## Homo sapiens MAN1A1, Mannosyl-oligosaccharide 1,2-alpha-mannosidase IA (entries 1 to 259 of 518)

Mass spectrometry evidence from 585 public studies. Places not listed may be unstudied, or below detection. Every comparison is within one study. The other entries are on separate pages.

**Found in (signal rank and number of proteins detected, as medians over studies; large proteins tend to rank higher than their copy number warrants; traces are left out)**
• bile | #230 of 2000 (2 studies, 200 to 270)
• amniotic fluid | #240 of 1700 (2 studies, 230 to 240)
• Huh7 cells (Homo sapiens with SARS coronavirus) | #550 of 6500 (1 study)
• urine | #250 of 1100 (11 studies, middle half 160 to 300)
• Huh7 cells (Homo sapiens with MERS coronavirus) | #640 of 6900 (1 study)
• stem cell-derived islets | #610 of 4700 (1 study)
• surgical drain fluid | #380 of 1700 (1 study)
• cerebrospinal fluid | #270 of 860 (25 studies, middle half 240 to 300)
• Huh7 cells (Homo sapiens with Severe acute respiratory syndrome coronavirus 2) | #860 of 7600 (1 study)
• pancreatic islets | #660 of 4100 (4 studies, 50 to 940)
• blood serum | #230 of 470 (10 studies, middle half 200 to 290)
• blood plasma | #250 of 520 (17 studies, middle half 240 to 280)
• pheochromocytoma cells | #660 of 3600 (1 study)
• lens capsule | #310 of 700 (2 studies, 200 to 420)
• aqueous humor | #330 of 780 (5 studies, 130 to 400)
• pancreatic neuroendocrine neoplasm | #1000 of 7000 (1 study)
• sweat | #400 of 920 (2 studies, 400 to 410)
• Huh7 cells | #1200 of 7400 (9 studies, middle half 800 to 2000)
• vitreous humor | #350 of 650 (2 studies, 270 to 440)
• HepG2 cells | #1100 of 6400 (18 studies, middle half 750 to 1500)
• colon goblet cells | #1200 of 6800 (1 study)
• liver spheroids | #1100 of 5900 (1 study)
• follicular fluid | #470 of 980 (1 study)
• exocrine pancreas | #1200 of 5800 (2 studies, 920 to 1500)
• drain fluid | #620 of 1500 (1 study)
• SNU-423 cells | #1300 of 6600 (1 study)
• BE(2)-C cells | #1500 of 7400 (1 study)
• Panc 10.05 cells | #1200 of 5500 (1 study)
• Hep3B2.1-7 cells | #1400 of 6600 (1 study)
• pancreatic stroma | #780 of 2000 (1 study)
• saliva | #510 of 840 (2 studies, 470 to 550)
• Huh-7 Lunet cells | #920 of 2700 (1 study)
• pancreatic β-like cell spheroids | #870 of 2400 (1 study)
• THP-1 macrophages (Homo sapiens with Vaccinia virus) | #1600 of 7200 (1 study)
• proximal tubular epithelial cells | #1500 of 6400 (1 study)
• HepAD38 cells | #1300 of 4400 (1 study)
• inner annulus fibrosus | #620 of 970 (1 study)
• sonicate fluid | #1100 of 2700 (1 study)
• NCI-H929 cells | #1900 of 8500 (1 study)
• nasal mucosa | #1300 of 4000 (1 study)
• choroid plexus organoids | #1700 of 6300 (1 study)
• AMO-1 cells | #1600 of 5300 (1 study)
• outer annulus fibrosus | #840 of 1500 (1 study)
• bone marrow plasma cells | #1500 of 4900 (2 studies, 760 to 2300)
• carotid atherosclerotic plaque | #1500 of 4400 (1 study)
• H441 cells | #1900 of 7600 (3 studies, 1400 to 2100)
• melanoma | #1900 of 7300 (1 study)
• tear fluid | #1100 of 2400 (5 studies, 440 to 1300)
• OPM-2 cells | #2100 of 8100 (1 study)
• articular chondrocytes | #2000 of 7200 (1 study)
• gingival fibroblasts (Homo sapiens with Human alphaherpesvirus 1) | #1700 of 5200 (1 study)
• iPSC-derived astrocytes | #2000 of 6900 (2 studies, 1500 to 2500)
• pancreas | #1900 of 6200 (3 studies, 1100 to 2500)
• WM239A cells | #2100 of 7200 (1 study)
• sputum | #1100 of 1900 (2 studies, 1100 to 1200)
• U-87 MG cells | #2200 of 7400 (3 studies, 440 to 3900)
• EOL-1 cells | #2000 of 5900 (1 study)
• monocyte-derived macrophages | #2000 of 5900 (3 studies, 1700 to 2900)
• VL-17A cells | #2000 of 6100 (1 study)
• heart left ventricle | #1900 of 5300 (2 studies, 1700 to 2100)
• valve interstitial cells | #2300 of 7600 (1 study)
• ileum | #1600 of 3500 (1 study)
• C3A cells | #1600 of 3400 (1 study)
• ocular surface | #1100 of 1600 (1 study)
• Mast97 cells | #2500 of 8700 (1 study)
• breast tumor | #2000 of 5700 (2 studies, 1900 to 2200)
• BT-549 cells | #2300 of 7200 (2 studies, 1900 to 2700)
• iPSC-derived cardioids | #1800 of 4600 (1 study)
• kidney tubules | #1900 of 5000 (1 study)
• bronchoalveolar lavage fluid | #1200 of 2000 (3 studies, 1100 to 2100)
• blood | #1600 of 3400 (1 study)
• 1411H cells | #1300 of 2100 (1 study)
• hepatocyte spheroids | #1700 of 3700 (1 study)
• Hs 578T cells | #2100 of 5800 (1 study)
• colorectal tumor | #2500 of 8000 (2 studies, 2000 to 3100)
• 293T cells | #2500 of 7600 (1 study)
• 293T cells (Homo sapiens with Severe acute respiratory syndrome coronavirus 2) | #2500 of 7600 (1 study)
• platelets | #1700 of 3500 (3 studies, 1000 to 1800)
• primary hepatocytes | #2100 of 5400 (2 studies, 1800 to 2400)
• colorectal cancer organoids | #2300 of 6300 (2 studies, 1800 to 2800)
• Huh1 cells | #2200 of 5900 (2 studies, 2000 to 2500)
• mammary xenograft tumor (Homo sapiens with Mus musculus) | #2700 of 8300 (1 study)
• pleura | #2200 of 5500 (1 study)
• epidermis of skin equivalent | #1800 of 3700 (1 study)
• DLD-1 cells | #2900 of 8900 (3 studies, 1600 to 4800)
• lentoid bodies | #2800 of 8700 (1 study)
• aortic valve | #1900 of 3800 (1 study)
• MCF7 and T47D cells | #2600 of 7400 (1 study)
• carotid artery | #1400 of 2200 (1 study)
• dermal fibroblasts | #2300 of 5800 (6 studies, 1200 to 3600)
• exocrine pancreas parenchyma | #1500 of 2500 (1 study)
• pancreatic duct-like organoids | #1900 of 3900 (1 study)
• MEG-01 cells | #2600 of 7300 (2 studies, 2000 to 3300)
• pericytes | #2500 of 6500 (1 study)
• NB1 cells | #2900 of 8300 (2 studies, 2600 to 3100)
• liver sinusoidal endothelial cells | #2600 of 6800 (1 study)
• 22Rv1 cells | #2700 of 7000 (2 studies, 2200 to 3100)
• MM.1S cells | #2500 of 6100 (6 studies, 1300 to 4600)
• mitral valve | #1700 of 3000 (1 study)
• T47D cells | #2500 of 6200 (2 studies, 2400 to 2700)
• pancreatic tumor | #2900 of 8200 (2 studies, 2400 to 3500)
• AML cells | #2600 of 6300 (2 studies, 1900 to 3200)
• kidney | #2200 of 4500 (3 studies, 1400 to 2900)
• pericytes (Homo sapiens with Human immunodeficiency virus 1 with Severe acute respiratory syndrome coronavirus 2) | #2600 of 6500 (1 study)
• coronary artery smooth muscle cells | #2100 of 4000 (1 study)
• breast | #2800 of 7300 (1 study)
• LS174T cells | #2500 of 6000 (1 study)
• hepatocytes | #2200 of 4300 (6 studies, 1200 to 2800)
• liver | #2300 of 4900 (13 studies, middle half 1900 to 2700)
• kidney tubulointerstitium | #2800 of 6800 (1 study)
• mesenchymal stem cells | #2800 of 6900 (2 studies, 2000 to 3600)
• OV231 cells | #2900 of 7200 (1 study)
• astrocytes (Homo sapiens with Human immunodeficiency virus 1 with Severe acute respiratory syndrome coronavirus 2) | #2500 of 5600 (1 study)
• THP-1 macrophages | #2500 of 5200 (6 studies, 1100 to 3800)
• transplanted colon organoids | #2300 of 4700 (1 study)
• 3D bone model | #2000 of 3300 (1 study)
• synovial membrane | #2900 of 7000 (1 study)
• SW480 cells | #2800 of 6500 (2 studies, 2100 to 3400)
• CD4+CCR6+ T cells | #2400 of 5000 (1 study)
• intestinal organoid monolayers (Homo sapiens with microbial community) | #2700 of 6300 (1 study)
• HBEC3-KT cells | #2400 of 4600 (1 study)
• N/TERT-1 keratinocytes | #2900 of 6900 (1 study)
• subcutaneous adipose tissue | #2400 of 4800 (2 studies, 1800 to 3000)
• KMS-34 cells | #2400 of 4700 (1 study)
• head and neck squamous cell carcinoma tumor | #3400 of 9200 (1 study)
• kidney cortex | #2800 of 6200 (1 study)
• soleus muscle | #2700 of 5800 (1 study)
• fibroblasts | #2800 of 6200 (2 studies, 1600 to 4000)
• lung tumor | #2900 of 6600 (3 studies, 2900 to 3200)
• CD4+ CAR-T cells | #2600 of 5100 (1 study)
• liver endothelial cells | #3300 of 8400 (1 study)
• metastatic pancreatic ductal adenocarcinoma tumor | #3000 of 7000 (1 study)
• CD4+ T cells | #3200 of 7700 (2 studies, 2900 to 3500)
• femoral artery | #2200 of 3600 (1 study)
• Burkitt lymphoma tumor | #2500 of 4900 (1 study)
• RC-K8 cells | #3200 of 7800 (1 study)
• SaOS-2 cells | #2700 of 5400 (2 studies, 1700 to 3700)
• pericytes (Homo sapiens with Severe acute respiratory syndrome coronavirus 2) | #3000 of 6500 (1 study)
• astrocytes (Homo sapiens with Severe acute respiratory syndrome coronavirus 2) | #2800 of 5600 (1 study)
• SCaBER cells | #2800 of 5400 (1 study)
• HCCLM3 cells | #2900 of 5800 (1 study)
• skull | #2700 of 5100 (1 study)
• peripheral blood mononuclear cells | #2900 of 6100 (2 studies, 2300 to 3600)
• jejunal enterocytes | #3000 of 6200 (1 study)
• bone marrow mesenchymal stem cells | #3200 of 7100 (1 study)
• UT-7 cells | #2900 of 5900 (1 study)
• CD8+ CAR-T cells | #3100 of 6400 (1 study)
• iPSC-derived macrophages | #3700 of 9100 (1 study)
• vertebra | #2900 of 5700 (1 study)
• liver metastasis | #3200 of 7000 (1 study)
• adrenal gland | #3200 of 6900 (2 studies, 2800 to 3700)
• T cells | #2800 of 5300 (2 studies, 2700 to 2900)
• mobilized peripheral blood CD34+ cells | #3500 of 8300 (1 study)
• blood platelets | #2400 of 3700 (2 studies, 2100 to 2600)
• synovial fibroblasts | #3000 of 6000 (1 study)
• HEK293 cells | #3400 of 7600 (18 studies, middle half 2800 to 3700)
• Ramos cells | #3200 of 6700 (2 studies, 2300 to 4100)
• skin fibroblasts | #2600 of 4300 (2 studies, 2000 to 3100)
• bile duct | #2700 of 4600 (1 study)
• cultured cancer cells | #3600 of 8300 (1 study)
• OCI-Ly1 cells | #3500 of 7900 (1 study)
• colon organoids | #3400 of 7500 (1 study)
• Flp-In T-REx 293 cells | #3600 of 8300 (1 study)
• MDA-MB-468 cells | #3300 of 6700 (3 studies, 1900 to 3800)
• cultured adipocytes | #3100 of 6000 (1 study)
• pelvis | #3000 of 5400 (1 study)
• mature monocyte-derived dendritic cells | #2500 of 3800 (1 study)
• MCF7 cells | #3400 of 6900 (9 studies, middle half 3000 to 4400)
• prostate cancer organoids | #3500 of 7100 (1 study)
• NLF cells | #2500 of 3600 (1 study)
• colorectal adenoma | #3000 of 5200 (2 studies, 2400 to 3600)
• jejunal mucosa | #3300 of 6400 (1 study)
• PEO1 cells | #3300 of 6300 (1 study)
• pancreatic stellate cells | #2700 of 4200 (1 study)
• K562 cells | #3500 of 6900 (13 studies, middle half 3000 to 3700)
• thoracic aorta | #3500 of 6800 (1 study)
• DKFZ-BT66 cells | #3200 of 5700 (1 study)
• JJN-3 cells | #3900 of 8400 (1 study)
• HCT116 cells | #3400 of 6500 (18 studies, middle half 2500 to 4000)
• Caco-2 cells | #3000 of 5000 (2 studies, 1100 to 4900)
• fibroblasts (Homo sapiens with human cytomegalovirus) | #3500 of 6600 (1 study)
• oral squamous cell carcinoma | #2900 of 4600 (1 study)
• skin | #3100 of 5400 (1 study)
• monocyte-derived mature dendritic cells (Homo sapiens with Human alphaherpesvirus 1) | #2700 of 3900 (1 study)
• Caco-2 cells (Homo sapiens with Severe acute respiratory syndrome coronavirus 2) | #3400 of 6300 (2 studies, 2100 to 4800)
• colon | #2900 of 4400 (3 studies, 2100 to 3300)
• LP-1 cells | #3900 of 8100 (1 study)
• microglia | #3700 of 7200 (1 study)
• astrocytes | #3300 of 5600 (1 study)
• SH-SY5Y cells | #4000 of 8400 (7 studies, 1800 to 6300)
• foreskin fibroblasts | #4200 of 9000 (1 study)
• patient-derived tumoroids | #3600 of 6600 (1 study)
• colon mucosa | #3000 of 4600 (2 studies, 2600 to 3400)
• lung | #4400 of 9800 (2 studies)
• iPSC-derived endothelial cells | #3600 of 6700 (1 study)
• A375 cells | #4200 of 9000 (1 study)
• HT-1080 cells | #4100 of 8500 (2 studies, 3800 to 4300)
• leukemic stem/progenitor cells | #3900 of 7800 (1 study)
• temporal artery | #2900 of 4200 (1 study)
• hepatic stellate cells | #3600 of 6400 (1 study)
• anterior lens capsule | #3300 of 5500 (1 study)
• SW620 cells | #3800 of 7300 (2 studies, 3600 to 4000)
• HEK293T cells | #3800 of 7400 (11 studies, middle half 3600 to 4600)
• aortic endothelial cells | #4200 of 8600 (1 study)
• U2OS cells | #3900 of 7500 (8 studies, middle half 2700 to 4300)
• cholangiocytes | #3900 of 7500 (1 study)
• OVCAR-3 cells | #3900 of 7300 (1 study)
• ERα-CALUX cells | #3100 of 4700 (1 study)
• bone marrow mesenchymal stromal cells | #3500 of 5800 (1 study)
• PC-3 cells | #3900 of 7200 (6 studies, 2000 to 4700)
• SK-N-BE(2) cells | #3800 of 6800 (2 studies, 2400 to 5100)
• HFFF-TERT fibroblasts (Homo sapiens with Human betaherpesvirus 5) | #3900 of 7000 (2 studies, 3600 to 4100)
• HMy2.C1R cells | #4100 of 7700 (1 study)
• dermal microvascular endothelial cells | #3700 of 6500 (1 study)
• granulosa cells | #3500 of 5700 (1 study)
• U251 cells | #3800 of 6600 (2 studies, 2700 to 4900)
• SET-2 cells | #3600 of 5900 (1 study)
• retinal pigment epithelium | #3900 of 7100 (1 study)
• HUVEC | #4300 of 8500 (3 studies, 3200 to 5900)
• HAP1 cells | #4000 of 7200 (5 studies, 3200 to 5000)
• ovarian tumor | #4400 of 8900 (1 study)
• OV81.2 cells | #4000 of 7200 (1 study)
• KCNR cells | #4400 of 8700 (1 study)
• tumor pericytes | #3500 of 5600 (1 study)
• Calu-3 cells | #4100 of 7400 (2 studies)
• germinal vesicle oocytes | #3700 of 6000 (1 study)
• cerebral organoids | #3500 of 5400 (2 studies, 2300 to 4700)
• craniopharyngioma | #3500 of 5300 (1 study)
• GAMG cells | #4000 of 7000 (2 studies, 3700 to 4300)
• embryonic stem cells | #4600 of 9000 (1 study)
• HEK293 Flp-In cells | #4400 of 8400 (1 study)
• 1BR3-hTERT cells | #4200 of 7400 (1 study)
• JeKo-1 cells | #3600 of 5500 (1 study)
• DKFZ-BT40 cells | #3700 of 5600 (1 study)
• organotypic epidermis | #4000 of 6700 (1 study)
• HEL92.1.7 cells | #3700 of 5800 (1 study)
• CD34+ hematopoietic stem/progenitor cells | #4100 of 7000 (1 study)
• osteoblasts | #4100 of 7100 (1 study)
• peripheral blood AML blasts | #3600 of 5500 (1 study)
• AsPC-1 cells | #4000 of 6700 (1 study)
• endothelial colony forming cells | #4500 of 8300 (1 study)
• cancer-associated fibroblasts | #3900 of 6400 (1 study)
• MAST109 cells | #4600 of 8700 (1 study)
• OECM-1 cells | #4000 of 6700 (1 study)
• brain endothelial cells | #4600 of 8500 (1 study)
• blood outgrowth endothelial cells | #4600 of 8300 (1 study)
• osteosarcoma cells | #4200 of 7100 (1 study)
• myocardium | #3900 of 6000 (1 study)
• A549 cells | #4200 of 6900 (2 studies, 3500 to 4800)
• iPSC-derived cardiac cells | #4200 of 6800 (1 study)
• giant cell tumor of bone cells | #4300 of 7000 (1 study)
• HT-29 cells | #4900 of 9100 (3 studies, 2300 to 5500)
• kidney tubular epithelial cells | #5100 of 9200 (1 study)
• 2-cell embryo | #4200 of 6100 (1 study)
• K029A cells | #4300 of 6600 (1 study)
• kidney endothelial cells | #4900 of 8500 (1 study)
• KG-1a cells | #4100 of 6000 (1 study)
• cardiac endothelial cells | #5000 of 8400 (1 study)
• GP2d cells | #4400 of 6700 (1 study)